Title: Protein content of liver from chow-fed, vehicle-treated mice [1-234 of 2814]

Whole livers from mice kept on standard chow and given only the vehicle solution were lysed in SDS, digested with trypsin and analysed by label-free mass spectrometry. These animals are the untreated lean reference for a study of a long-acting glucagon analogue.

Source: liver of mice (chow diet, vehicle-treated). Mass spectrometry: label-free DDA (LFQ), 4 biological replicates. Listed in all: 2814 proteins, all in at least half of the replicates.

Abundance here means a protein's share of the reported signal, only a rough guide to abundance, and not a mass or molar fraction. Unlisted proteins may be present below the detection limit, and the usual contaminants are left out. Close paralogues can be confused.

gene name	accession	description	share (ppm)
Hbb-b1	P02088	Hemoglobin subunit beta-1	31000
Cps1	Q8C196	Carbamoyl-phosphate synthase [ammonia], mitochondrial	22000
Mri1	Q9CQT1	Methylthioribose-1-phosphate isomerase	19000
Ass1	P16460	Argininosuccinate synthase	17000
Adh1	P00329	Alcohol dehydrogenase 1	15000
Hba	P01942	Hemoglobin subunit alpha	13000
Bhmt	O35490	Betaine--homocysteine S-methyltransferase 1	12000
Gstp1/Gstp2	P19157	Glutathione S-transferase P 1	12000
Aldob	Q91Y97	Fructose-bisphosphate aldolase B	10000
Atp5f1b	P56480	ATP synthase F(1) complex catalytic subunit beta, mitochondrial	9900
Eef1a1	P10126	Elongation factor 1-alpha 1	9900
Actb	P60710	Actin, cytoplasmic 1	9100
Gsta3	P30115	Glutathione S-transferase A3	8900
Acaa2	Q8BWT1	3-ketoacyl-CoA thiolase, mitochondrial	8000
H4c1	P62806	Histone H4	7600
Ca3	P16015	Carbonic anhydrase 3	7600
Dbi	P31786	Acyl-CoA-binding protein	7400
Mup6/Mup11/Mup18	P02762	Major urinary protein 6	7000
Atp5f1a	Q03265	ATP synthase F(1) complex subunit alpha, mitochondrial	6500
Aldh2	P47738	Aldehyde dehydrogenase, mitochondrial	6000
Aldh1a1	P24549	Aldehyde dehydrogenase 1A1	6000
Akr1c6	P70694	Estradiol 17 beta-dehydrogenase 5	5900
H2bc4/H2bc18/H2bc9/…	Q6ZWY9	Histone H2B type 1-C/E/G	5800
Gstm1	P10649	Glutathione S-transferase Mu 1	5500
Hspd1	P63038	60 kDa heat shock protein, mitochondrial	5400
H2ac12/H2aj/H2ac20/…	Q8CGP6	Histone H2A type 1-H	5400
Sord	Q64442	Sorbitol dehydrogenase	5300
Gapdh	P16858	Glyceraldehyde-3-phosphate dehydrogenase	5200
Arg1	Q61176	Arginase-1	4800
Slc25a5	P51881	ADP/ATP translocase 2	4600
Fabp1	P12710	Fatty acid-binding protein, liver	4600
Mtco2	P00405	Cytochrome c oxidase subunit 2	4500
Alb	P07724	Albumin	4500
Ahcy	P50247	Adenosylhomocysteinase	4300
Aldh1l1	Q8R0Y6	Cytosolic 10-formyltetrahydrofolate dehydrogenase	4200
Rgn	Q64374	Regucalcin	4100
Mdh2	P08249	Malate dehydrogenase, mitochondrial	4000
Acox1	Q9R0H0	Peroxisomal acyl-coenzyme A oxidase 1	4000
Cat	P24270	Catalase	3800
Glud1	P26443	Glutamate dehydrogenase 1, mitochondrial	3800
Pgk1	P09411	Phosphoglycerate kinase 1	3700
Selenbp2	Q63836	Selenium-binding protein 2	3700
Gpx1	P11352	Glutathione peroxidase 1	3700
Uox	P25688	Uricase	3600
Etfa	Q99LC5	Electron transfer flavoprotein subunit alpha, mitochondrial	3500
Fbp1	Q9QXD6	Fructose-1,6-bisphosphatase 1	3500
Prdx4	O08807	Peroxiredoxin-4	3300
Eno1	P17182	Alpha-enolase	3300
Sod1	P08228	Superoxide dismutase [Cu-Zn]	3300
Cyb5a	P56395	Cytochrome b5	3200
Hmgcs2	P54869	Hydroxymethylglutaryl-CoA synthase, mitochondrial	3200
Fah	P35505	Fumarylacetoacetase	3100
Asl	Q91YI0	Argininosuccinate lyase	3100
Gnmt	Q9QXF8	Glycine N-methyltransferase	3100
Prdx6	O08709	Peroxiredoxin-6	3000
Ddt	O35215	D-dopachrome decarboxylase	3000
H3-3a/H3-5/H3c2/…	P84244	Histone H3.3	3000
P4hb	P09103	Protein disulfide-isomerase	2800
Aldh7a1	Q9DBF1	Alpha-aminoadipic semialdehyde dehydrogenase	2700
Tubb4b/Tubb4a	P68372	Tubulin beta-4B chain	2700
Rida	P52760	2-iminobutanoate/2-iminopropanoate deaminase	2700
Prdx1	P35700	Peroxiredoxin-1	2700
Acaa1b	Q8VCH0	3-ketoacyl-CoA thiolase B, peroxisomal	2600
Pc	Q05920	Pyruvate carboxylase, mitochondrial	2600
Krt8	P11679	Keratin, type II cytoskeletal 8	2600
Got2	P05202	Aspartate aminotransferase, mitochondrial	2600
Txnrd1	Q9JMH6	Thioredoxin reductase 1, cytoplasmic	2600
Scp2	P32020	Sterol carrier protein 2	2500
Tpi1	P17751	Triosephosphate isomerase	2500
Ndufa4	Q62425	Cytochrome c oxidase subunit NDUFA4	2500
Aox3	G3X982	Aldehyde oxidase 3	2500
Ces3a	Q63880	Carboxylesterase 3A	2400
Hspa5	P20029	Endoplasmic reticulum chaperone BiP	2400
Otc	P11725	Ornithine transcarbamylase, mitochondrial	2400
Etfb	Q9DCW4	Electron transfer flavoprotein subunit beta	2300
Serpina1a/Serpina1c	P07758	Alpha-1-antitrypsin 1-1	2300
Cyp2e1	Q05421	Cytochrome P450 2E1	2300
Hadha	Q8BMS1	Trifunctional enzyme subunit alpha, mitochondrial	2300
Ces1d	Q8VCT4	Carboxylesterase 1D	2300
Ldha	P06151	L-lactate dehydrogenase A chain	2200
Mdh1	P14152	Malate dehydrogenase, cytoplasmic	2200
Hadhb	Q99JY0	Trifunctional enzyme subunit beta, mitochondrial	2200
Akr1d1	Q8VCX1	Aldo-keto reductase family 1 member D1	2200
Cox5a	P12787	Cytochrome c oxidase subunit 5A, mitochondrial	2100
Hpd	P49429	4-hydroxyphenylpyruvate dioxygenase	2100
Tuba1c	P68373	Tubulin alpha-1C chain	2100
Ugt2b17	P17717	UDP-glucuronosyltransferase 2B17	2100
Ppia	P17742	Peptidyl-prolyl cis-trans isomerase A	2000
Hspa9	P38647	Stress-70 protein, mitochondrial	2000
Acsm1	Q91VA0	Acyl-coenzyme A synthetase ACSM1, mitochondrial	2000
Ehhadh	Q9DBM2	Peroxisomal bifunctional enzyme	2000
Pdha1	P35486	Pyruvate dehydrogenase E1 component subunit alpha, somatic form, mitochondrial	2000
Hspe1	Q64433	10 kDa heat shock protein, mitochondrial	2000
Trmt112	Q9DCG9	Multifunctional methyltransferase subunit TRM112-like protein	2000
Acsl1	P41216	Long-chain-fatty-acid--CoA ligase 1	1900
Dmgdh	Q9DBT9	Dimethylglycine dehydrogenase, mitochondrial	1900
Mgst1	Q91VS7	Microsomal glutathione S-transferase 1	1900
Glul	P15105	Glutamine synthetase	1900
Eci1	P42125	Enoyl-CoA delta isomerase 1, mitochondrial	1900
Acat1	Q8QZT1	Acetyl-CoA acetyltransferase, mitochondrial	1900
Cyp2d10	P24456	Cytochrome P450 2D10	1800
Atp5mf	P56135	ATP synthase F(0) complex subunit f, mitochondrial	1800
Gulo	P58710	L-gulonolactone oxidase	1800
Ephx1	Q9D379	Epoxide hydrolase 1	1800
Aldh8a1	Q8BH00	2-aminomuconic semialdehyde dehydrogenase	1800
Echs1	Q8BH95	Enoyl-CoA hydratase, mitochondrial	1700
Ywhae	P62259	14-3-3 protein epsilon	1700
Ugt1a1	Q63886	UDP-glucuronosyltransferase 1A1	1700
Pdia3	P27773	Protein disulfide-isomerase A3	1700
Gstz1	Q9WVL0	Maleylacetoacetate isomerase	1700
Cox4i1	P19783	Cytochrome c oxidase subunit 4 isoform 1, mitochondrial	1700
Hspa8	P63017	Heat shock cognate 71 kDa protein	1700
Mat1a	Q91X83	S-adenosylmethionine synthase isoform type-1	1700
Atp5po	Q9DB20	ATP synthase peripheral stalk subunit OSCP, mitochondrial	1700
Pfn1	P62962	Profilin-1	1600
Ugt2a3	Q8BWQ1	UDP-glucuronosyltransferase 2A3	1600
Ppa1	Q9D819	Inorganic pyrophosphatase	1600
Pygl	Q9ET01	Glycogen phosphorylase, liver form	1600
Dld	O08749	Dihydrolipoyl dehydrogenase, mitochondrial	1600
Sult1a1	P52840	Sulfotransferase 1A1	1600
Pah	P16331	Phenylalanine-4-hydroxylase	1600
Fh	P97807	Fumarate hydratase, mitochondrial	1500
Cyp2f2	P33267	Cytochrome P450 2F2	1500
Hsp90b1	P08113	Endoplasmin	1500
Tst	P52196	Thiosulfate sulfurtransferase	1500
H1-2	P15864	Histone H1.2	1500
Calr	P14211	Calreticulin	1500
Aldh6a1	Q9EQ20	Methylmalonate-semialdehyde/malonate-semialdehyde dehydrogenase [acylating], mitochondrial	1400
Pcbd1	P61458	Pterin-4-alpha-carbinolamine dehydratase	1400
Idh1	O88844	Isocitrate dehydrogenase [NADP] cytoplasmic	1400
Sod2	P09671	Superoxide dismutase [Mn], mitochondrial	1400
Nme2	Q01768	Nucleoside diphosphate kinase B	1400
Hsp90ab1	P11499	Heat shock protein HSP 90-beta	1400
Adk	P55264	Adenosine kinase	1400
Atp5pd	Q9DCX2	ATP synthase peripheral stalk subunit d, mitochondrial	1400
Tkfc	Q8VC30	Triokinase/FMN cyclase	1300
Selenbp1	P17563	Methanethiol oxidase	1300
Ugt1a6	Q64435	UDP-glucuronosyltransferase 1A6	1300
Txn	P10639	Thioredoxin	1300
Rps13	P62301	Small ribosomal subunit protein uS15	1300
Sardh	Q99LB7	Sarcosine dehydrogenase, mitochondrial	1300
Inmt	P40936	Indolethylamine N-methyltransferase	1300
Ephx2	P34914	Bifunctional epoxide hydrolase 2	1300
Uqcrc2	Q9DB77	Cytochrome b-c1 complex subunit 2, mitochondrial	1300
Glo1	Q9CPU0	Lactoylglutathione lyase	1300
Psme2	P97372	Proteasome activator complex subunit 2	1300
Bphl	Q8R164	Serine hydrolase BPHL	1300
Atp5mg	Q9CPQ8	ATP synthase F(0) complex subunit g, mitochondrial	1300
Prdx2	Q61171	Peroxiredoxin-2	1300
Rps27a/Uba52/Ubb/…	P62983	Ubiquitin-ribosomal protein eS31 fusion protein	1200
Slc25a13	Q9QXX4	Electrogenic aspartate/glutamate antiporter SLC25A13, mitochondrial	1200
Rpsa	P14206	Small ribosomal subunit protein uS2	1200
Rps16	P14131	Small ribosomal subunit protein uS9	1200
Ftcd	Q91XD4	Formimidoyltransferase-cyclodeaminase	1200
Idh2	P54071	Isocitrate dehydrogenase [NADP], mitochondrial	1200
Phb2	O35129	Prohibitin-2	1200
Pgam1	Q9DBJ1	Phosphoglycerate mutase 1	1200
Acat2	Q8CAY6	Acetyl-CoA acetyltransferase, cytosolic	1200
Slc27a2	O35488	Long-chain fatty acid transport protein 2	1200
Por	P37040	NADPH--cytochrome P450 reductase	1200
Adh5	P28474	Alcohol dehydrogenase class-3	1100
Abat	P61922	4-aminobutyrate aminotransferase, mitochondrial	1100
Pklr	P53657	Pyruvate kinase PKLR	1100
Bdh1	Q80XN0	D-beta-hydroxybutyrate dehydrogenase, mitochondrial	1100
Mtatp8	P03930	ATP synthase F(0) complex subunit 8	1100
Serpina3k	P07759	Serine protease inhibitor A3K	1100
Tkt	P40142	Transketolase	1100
Apoa1	Q00623	Apolipoprotein A-I	1100
Cyb5r3	Q9DCN2	NADH-cytochrome b5 reductase 3	1100
Cyp2c29	Q64458	Cytochrome P450 2C29	1100
Cth	Q8VCN5	Cystathionine gamma-lyase	1100
Aldh9a1	Q9JLJ2	4-trimethylaminobutyraldehyde dehydrogenase	1100
Akr1a1	Q9JII6	Aldo-keto reductase family 1 member A1	1100
Rpl18	P35980	Large ribosomal subunit protein eL18	1100
Sult2a8	Q8BGL3	Sulfotransferase 2A8	1100
Cyp27a1	Q9DBG1	Sterol 26-hydroxylase, mitochondrial	1100
Nipsnap1	O55125	Protein NipSnap homolog 1	1100
Cyp2d26	Q8CIM7	Cytochrome P450 2D26	1100
Sdhb	Q9CQA3	Succinate dehydrogenase [ubiquinone] iron-sulfur subunit, mitochondrial	1100
Sucla2	Q9Z2I9	Succinate--CoA ligase [ADP-forming] subunit beta, mitochondrial	1100
Krt18	P05784	Keratin, type I cytoskeletal 18	1000
Gcdh	Q60759	Glutaryl-CoA dehydrogenase, mitochondrial	1000
Oat	P29758	Ornithine aminotransferase, mitochondrial	1000
Uqcrb	Q9D855	Cytochrome b-c1 complex subunit 7	1000
Prdx5	P99029	Peroxiredoxin-5, mitochondrial	1000
Rps28	P62858	Small ribosomal subunit protein eS28	1000
Ndrg2	Q9QYG0	Protein NDRG2	1000
Rpl4	Q9D8E6	Large ribosomal subunit protein uL4	1000
Nme1	P15532	Nucleoside diphosphate kinase A	1000
Haao	Q78JT3	3-hydroxyanthranilate 3,4-dioxygenase	1000
Serpina1d	Q00897	Alpha-1-antitrypsin 1-4	1000
Maob	Q8BW75	Amine oxidase [flavin-containing] B	1000
Acadl	P51174	Long-chain specific acyl-CoA dehydrogenase, mitochondrial	1000
Vcp	Q01853	Transitional endoplasmic reticulum ATPase	1000
Ces1f	Q91WU0	Carboxylesterase 1F	1000
Eif4a1	P60843	Eukaryotic initiation factor 4A-I	1000
Rpl13	P47963	Large ribosomal subunit protein eL13	1000
Fmo5	P97872	Flavin-containing monooxygenase 5	1000
Hint2	Q9D0S9	Adenosine 5'-monophosphoramidase HINT2	990
Aldh4a1	Q8CHT0	Delta-1-pyrroline-5-carboxylate dehydrogenase, mitochondrial	990
Snd1	Q78PY7	Staphylococcal nuclease domain-containing protein 1	980
Ak2	Q9WTP6	Adenylate kinase 2, mitochondrial	980
Aspdh	Q9DCQ2	Aspartate dehydrogenase domain-containing protein	980
Uroc1	Q8VC12	Urocanate hydratase	980
Cpq	Q9WVJ3	Carboxypeptidase Q	980
Cycs	P62897	Cytochrome c, somatic	980
Comt	O88587	Catechol O-methyltransferase	970
Tufm	Q8BFR5	Elongation factor Tu, mitochondrial	970
Rps18	P62270	Small ribosomal subunit protein uS13	970
Me1	P06801	NADP-dependent malic enzyme	960
Cyp1a2	P00186	Cytochrome P450 1A2	950
Acaa1a	Q921H8	3-ketoacyl-CoA thiolase A, peroxisomal	950
Mup2	P11589	Major urinary protein 2	940
Ndufab1	Q9CR21	Acyl carrier protein, mitochondrial	940
Mccc1	Q99MR8	Methylcrotonoyl-CoA carboxylase subunit alpha, mitochondrial	940
Sephs2	P97364	Selenide, water dikinase 2	940
H1-4	P43274	Histone H1.4	930
Lap3	Q9CPY7	Cytosol aminopeptidase	920
Gstt1	Q64471	Glutathione S-transferase theta-1	910
Acadvl	P50544	Very long-chain specific acyl-CoA dehydrogenase, mitochondrial	900
Hadh	Q61425	Hydroxyacyl-coenzyme A dehydrogenase, mitochondrial	900
Shmt2	Q9CZN7	Serine hydroxymethyltransferase, mitochondrial	900
Ftl1	P29391	Ferritin light chain 1	900
Hnrnpk	P61979	Heterogeneous nuclear ribonucleoprotein K	890
Eppk1	Q8R0W0	Epiplakin	890
Cox6a1	P43024	Cytochrome c oxidase subunit 6A1, mitochondrial	890
Myh9	Q8VDD5	Myosin-9	890
Pck1	Q9Z2V4	Phosphoenolpyruvate carboxykinase, cytosolic [GTP]	890
Eef1b	O70251	Elongation factor 1-beta	890
Got1	P05201	Aspartate aminotransferase, cytoplasmic	880
Ndufa8	Q9DCJ5	NADH dehydrogenase [ubiquinone] 1 alpha subcomplex subunit 8	870
Cyp2c50	Q91X77	Cytochrome P450 2C50	870
Acad9	Q8JZN5	Complex I assembly factor ACAD9, mitochondrial	870
Atp5pb	Q9CQQ7	ATP synthase peripheral stalk subunit b, mitochondrial	870

Urea-cycle enzymes (Cps1, Ass1, Arg1), Bhmt and Aldob rank high, as expected for hepatocyte-rich tissue. Haemoglobin beta is the most abundant protein and haemoglobin alpha also ranks high, because liver holds a lot of blood. Major urinary proteins and several glutathione S-transferases also rank high.